== Protein SHOOT GRAVITROPISM 6 (SGR6), Arabidopsis thaliana ==

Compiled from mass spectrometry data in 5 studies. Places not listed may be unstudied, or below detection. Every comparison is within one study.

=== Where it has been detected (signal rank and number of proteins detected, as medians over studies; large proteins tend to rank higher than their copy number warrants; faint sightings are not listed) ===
• seed | rank 2800 of 7800 (1 study)
• root | rank 3700 of 7600 (3 studies, 2800 to 4900)

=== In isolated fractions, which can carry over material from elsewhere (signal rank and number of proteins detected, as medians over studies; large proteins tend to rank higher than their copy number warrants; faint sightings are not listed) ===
• seed, monosomes | rank 1600 of 6300 (1 study)
• seed, polysomes | rank 1700 of 6400 (1 study)

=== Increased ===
• imbibed (48 h) vs after-ripened seeds, monosomal fraction [seeds of Arabidopsis thaliana accession Cvi-0]: 2.6× (n=3)